Title: Ribonuclease 7 (RNASE7) in Homo sapiens [Q9H1E1]

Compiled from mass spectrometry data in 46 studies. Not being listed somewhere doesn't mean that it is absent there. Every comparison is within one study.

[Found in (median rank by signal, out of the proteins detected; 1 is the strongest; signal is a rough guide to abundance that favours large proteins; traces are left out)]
* stratum corneum — rank 50 of 1800 (2 studies, 35 to 66)
* sweat — rank 110 of 920 (2 studies)
* epidermis — rank 120 of 1000 (3 studies, 100 to 670)
* cardiac organoids — rank 400 of 6600 (1 study)
* skin epidermis — rank 130 of 240 (1 study)
* bronchial epithelial cells (Homo sapiens with Severe acute respiratory syndrome-related coronavirus) — rank 850 of 5400 (1 study)
* transplanted colon organoids — rank 960 of 6700 (1 study)
* colon goblet cells — rank 980 of 6800 (1 study)
* epidermis of skin equivalent — rank 750 of 3700 (1 study)
* inner limiting membrane — rank 350 of 670 (1 study)
* bronchial epithelial cells (Homo sapiens with Severe acute respiratory syndrome coronavirus 2) — rank 980 of 5400 (1 study)
* glomeruli — rank 290 of 430 (1 study)
* skin — rank 720 of 2300 (8 studies, middle half 460 to 1600)
* skin organoid epidermis — rank 1400 of 7100 (1 study)
* organotypic epidermis — rank 1500 of 6700 (1 study)
* bronchial epithelial cells — rank 1400 of 5500 (1 study)
* epiretinal membrane — rank 660 of 1200 (1 study)
* alveoli — rank 860 of 1400 (1 study)
* sputum — rank 1000 of 1800 (1 study)
* thrombus — rank 1200 of 2300 (1 study)
* dermal interstitial fluid — rank 870 of 1300 (1 study)
* urine — rank 1200 of 2200 (3 studies, 1100 to 1400)
* fibroblastic foci — rank 1400 of 2700 (1 study)
* tumor interstitial fluid — rank 1300 of 2200 (1 study)
* bone marrow plasma cells — rank 1700 of 3900 (1 study)
* epithelium overlying fibroblastic foci — rank 1400 of 2500 (1 study)
* small airway — rank 1500 of 2600 (1 study)
* dental plaque (microbial community with Homo sapiens) — rank 1500 of 2500 (1 study)
* Purkinje cells — rank 1800 of 3400 (1 study)
* tear fluid — rank 1900 of 3200 (2 studies, 1800 to 2000)
* honeycomb cyst airway — rank 2100 of 3500 (1 study)
* pancreatic duct-like organoids — rank 2800 of 4200 (1 study)
* melanoma — rank 3200 of 4800 (1 study)
* colon organoids — rank 4400 of 7400 (1 study)
* exocrine pancreas parenchyma — rank 4000 of 5900 (1 study)
* head and neck squamous cell carcinoma tumor — rank 5200 of 9200 (1 study)

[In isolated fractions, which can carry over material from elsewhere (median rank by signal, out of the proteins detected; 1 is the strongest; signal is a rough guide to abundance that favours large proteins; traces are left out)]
* skin, amyloid fibril extract — rank 440 of 1900 (1 study)

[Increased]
* SARS-CoV infection vs mock, both vehicle-treated — primary normal human bronchial epithelial cells (NHBE) grown in culture — 1.8x (n=6)
* differentiated cells vs stem cells — differentiated epithelial cells of human colon organoids grown in vitro vs stem cells of human colon organoids grown in vitro — 5.1x (n=3)
* abrocitinib 4 weeks vs before treatment, lesional skin — skin tape strips from adults with moderate-to-severe atopic dermatitis, abrocitinib arm — 1.9x (n=11)

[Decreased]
* 22Rv1 prostate cancer cells vs benign RWPE-1 cells, both in MEM — human 22Rv1 prostate cancer cells vs human RWPE-1 benign prostate epithelial cells — quantified only in RWPE-1 MEM (n=3)
* lesional vs non-lesional skin of psoriasis patients — laser-microdissected inner epidermis (excluding stratum corneum) of human skin biopsies — 2.1x (n=8)
* lesional psoriasis skin vs healthy control skin — laser-microdissected inner epidermis (excluding stratum corneum) of human skin biopsies — 2.4x (n=8)
* LNCaP prostate cancer cells vs benign RWPE-1 cells, both in MEM — human LNCaP prostate cancer cells vs human RWPE-1 benign prostate epithelial cells — quantified only in RWPE-1 MEM (n=3)
* PC3 prostate cancer cells vs benign RWPE-1 cells, both in MEM — human PC3 prostate cancer cells vs human RWPE-1 benign prostate epithelial cells — quantified only in RWPE-1 MEM (n=3)
* KSFM vs MEM culture medium in RWPE-1 cells — human RWPE-1 benign prostate epithelial cells — 3.2x (n=3)

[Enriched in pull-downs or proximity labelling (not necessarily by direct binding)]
* CD9-TurboID vs cytosolic TurboID, 30 min biotin — streptavidin pull-downs of biotinylated proteins from CD9-knockout human A549 lung epithelial cells — quantified only in CD9 uninfected 30 min (n=3)
* COA7-Flag pull-down vs wild-type control, Triton X-100 — anti-FLAG pull-downs from human cultured cells — 2.6x (n=3)
* 3xFLAG-SidL-H571A pull-down vs 3xFLAG-GFP pull-down — anti-FLAG pull-downs from human HEK293T cells transfected with 3xFLAG-tagged constructs — quantified only in SidL-H571A bait (n=3)
* P525L FUS-eGFP pull-down vs untargeted control pull-down — anti-GFP pull-downs from human iPSC-derived neurons — quantified only in FUS P525L (n=3)

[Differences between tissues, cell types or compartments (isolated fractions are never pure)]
* epithelium overlying fibroblastic foci vs IPF alveoli — laser-capture microdissected formalin-fixed lung tissue from humans — 2.8x lower (n=11)
* fibroblastic foci vs IPF alveoli — laser-capture microdissected formalin-fixed lung tissue from humans — 2.5x lower (n=12)